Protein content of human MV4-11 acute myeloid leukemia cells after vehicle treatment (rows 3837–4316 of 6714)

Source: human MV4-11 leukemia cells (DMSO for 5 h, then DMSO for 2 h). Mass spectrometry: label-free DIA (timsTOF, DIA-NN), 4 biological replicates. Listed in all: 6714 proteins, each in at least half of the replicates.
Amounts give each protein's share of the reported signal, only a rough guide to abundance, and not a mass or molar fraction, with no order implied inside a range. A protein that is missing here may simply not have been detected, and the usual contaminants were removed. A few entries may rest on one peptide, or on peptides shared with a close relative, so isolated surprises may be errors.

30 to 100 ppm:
  CDC16
  CNOT8
  ENDOG
  FPGS
  GGPS1
  INCENP
  KCNN4
  PAIP1
  PDPK1
  PON2
  RAB29
  SLC2A5
  SLC35B4
  SMG8
  STEEP1
  TPX2
  UBE2S
  VPS26C

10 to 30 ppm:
  AAGAB
  AATF
  ABHD17B
  ACTMAP
  ADGRG4
  AGAP2
  AGRN
  AGT
  AKR7A3
  ALG12
  ANAPC1
  ANAPC4
  ANAPC5
  ANAPC7
  ANKMY2
  ANKRD13A
  ANKZF1
  ANO6
  AP1S3
  AP3S2
  APOBEC3B
  APOOL
  ARFIP1
  ARHGAP35
  ARMH3
  ATG12
  ATG13
  ATG5
  ATP11A
  ATP13A3
  ATP1B1
  ATRX
  ATXN2
  AUH
  AURKB
  B3GALT6
  BASP1
  BCAS3
  BRAP
  BRD2
  BRD3
  BRWD1
  BTBD2
  C17orf75
  C19orf53
  C9orf78
  CALCOCO1
  CARNMT1
  CBLL1
  CC2D1B
  CCDC12
  CCDC43
  CCDC91
  CCZ1B/CCZ1
  CD99
  CDC40
  CDCA8
  CDK13
  CENPA
  CENPT
  CENPV
  CEP43
  CERS5
  CERT1
  CFDP1
  CHD3
  CHTF18
  CHURC1
  CIC
  CISD1
  CIZ1
  CKAP4
  CLN5
  CLPTM1L
  CMAS
  CNOT7
  CNPY4
  COG8
  COMMD6
  COQ5
  CPM
  CRACR2A
  CRIPT
  CRTC1
  CTDSPL2
  CTU1
  CYBB
  DAG1
  DAXX
  DCAF8
  DDX31
  DERL2
  DGCR8
  DHX33
  DHX8
  DIAPH2
  DNAJB6
  DNAJC17
  DOCK6
  DOP1B
  DPH1
  DSTN
  DUSP12
  DYNC1I2
  DYNLT1
  DYRK1A
  EBF3
  EDEM3
  EEPD1
  EHBP1L1
  EIF2AK2
  EIF2AK4
  EIF2D
  EIF4E2
  EIF4G3
  EIPR1
  ELP2
  ELP5
  ELP6
  EMILIN2
  ERCC5
  ERG28
  ERI1
  ESS2
  ETFDH
  F8A1
  FAHD1
  FAM210A
  FAM3C
  FBXL19
  FBXO7
  FBXW9
  FDX1
  FMC1
  FMR1
  FTO
  FTSJ1
  FUCA2
  FXN
  GALC
  GALT
  GATAD2B
  GATC
  GATM
  GEMIN4
  GFM2
  GIMAP8
  GLE1
  GLUL
  GNL2
  GNPAT
  GNPDA2
  GOLGA5
  GPAT4
  GSK3B
  GTF2E2
  GTPBP3
  GUK1
  H1-0
  H6PD
  HAUS6
  HELZ
  HIP1
  HIRIP3
  HLA-DRA
  HOMER3
  HOOK3
  HPS1
  HPS3
  HSDL1
  HUS1
  HYAL3
  IFRD2
  IL10RB
  INIP
  INPP5F
  INTS5
  INTS8
  IRAG2
  ISCU
  ITCH
  JUNB
  KAT7
  KATNA1
  KIAA0586
  KIN
  KNTC1
  KTI12
  KXD1
  L3HYPDH
  LENG8
  LGALS3BP
  LIG4
  LIMS1
  LNPK
  LRCH1
  LRP10
  LRPAP1
  LRSAM1
  LTA4H
  LTN1
  LUZP1
  MACROH2A2
  MAN2A2
  MAP2K7
  MAP7D1
  MAP7D3
  MAST3
  MATK
  MBLAC2
  MCEE
  MCM3AP
  MCRIP1
  MEA1
  MED15
  MED22
  METTL3
  MFF
  MFN2
  MGME1
  MIA2
  MIER1
  MIF4GD
  MKNK1
  MLKL
  MORF4L1
  MPHOSPH6
  MRPL2
  MRPL20
  MRPL51
  MRPL55
  MRPS33
  MSMO1
  MTHFSD
  MTMR12
  MTPAP
  MYO1E
  NAA30
  NAB2
  NADK
  NBAS
  NCAPD3
  NCAPG2
  NCOR2
  NDC1
  NDE1
  NDUFA1
  NDUFB6
  NEPRO
  NFKB2
  NFKBIB
  NFRKB
  NHLRC2
  NOL10
  NOL9
  NOP53
  NPTN
  NSMCE3
  NSUN4
  NUDCD3
  OTUD4
  PANK3
  PCF11
  PDSS2
  PEAK3
  PGGHG
  PHF8
  PIGG
  PIK3CG
  PITPNA
  PLD1
  PLEKHA2
  PLK1
  PNO1
  PODXL
  POLA1
  POLA2
  POLR2J/POLR2J2/POLR2J3
  POLR3C
  POLR3K
  POP5
  PPHLN1
  PPP1R18
  PPP1R2
  PPP2R5E
  PPP6R2
  PRDX4
  PRIM2
  PRKACB
  PRKD2
  PRORP
  PSME4
  PSMG3
  PTDSS2
  PTGFRN
  PTK2
  PTRH2
  QTRT2
  RAB24
  RAB37
  RAB3A
  RAB5IF
  RABAC1
  RABGAP1
  RAF1
  RALGAPA2
  RALGAPB
  RANBP10
  RAPGEF1
  RBM38
  RBMX2
  RBMXL1
  RCC1L
  RDH13
  REL
  RETREG2
  RFTN1
  RFX2
  RNASEL
  RNF114
  RNF138
  RNF149
  RNF170
  RNF31
  RPP25
  RPRD2
  RPS19BP1
  RPS6KA5
  RPUSD2
  RSL24D1
  RWDD1
  RWDD4
  RXRB
  SAP130
  SARDH
  SASH1
  SBF1
  SCFD2
  SDR39U1
  SEC61G
  SELENON
  SELENOO
  SEPHS2
  SEPSECS
  SEPTIN8
  SERF2
  SETDB1
  SGPL1
  SH3GLB2
  SHARPIN
  SIL1
  SIRT3
  SLAIN2
  SLC12A6
  SLC15A4
  SLC25A12
  SLC26A2
  SLC29A1
  SLC35E1
  SLC4A2
  SLC6A6
  SMAD4
  SMARCAD1
  SMC5
  SMC6
  SOS1
  SPATA20
  SPEN
  SPG7
  SPRYD7
  SPTB
  SRBD1
  SRGAP2
  SRPK2
  SRR
  SS18
  SSNA1
  STRBP
  STRN4
  TACC1
  TAF12
  TAF5
  TAF9
  TAOK1
  TAP1
  TAP2
  TAX1BP3
  TBP
  TCF25
  TDP2
  TDRD3
  TERF2IP
  TEX2
  TFDP1
  TFIP11
  THOC7
  TIFA
  TIMM29
  TIMM9
  TIMMDC1
  TLE5
  TM9SF1
  TMA16
  TMEM104
  TMEM201
  TMEM209
  TMEM230
  TMEM256
  TMEM68
  TMUB1
  TNFSF13
  TNIP1
  TNKS1BP1
  TNRC6B
  TOP3B
  TP53BP1
  TRAF2
  TRAPPC6A
  TRAPPC9
  TRIM26
  TRIM4
  TRIP11
  TRMT13
  TSC22D4
  TSSC4
  TTI2
  UBE2E1/UBE2E3/UBE2E2
  UBE2O
  UBE4B
  UBXN4
  UNC5C
  UPF3B
  USP12/USP46
  VAC14
  VAV2
  VAV3
  VKORC1
  VLDLR
  VSNL1/HPCAL4
  VTI1B
  WDR13
  WDR45
  WDR76
  WIZ
  WWP2
  XPO6
  XRN1
  YIPF5
  ZC3H7B
  ZC3HAV1L
  ZCCHC8
  ZDHHC20
  ZDHHC3
  ZFP36L2
  ZFY/ZFX
  ZFYVE1
  ZNF207
  ZNF24
  ZNF346
  ZNF384
  ZNF629
  ZSWIM8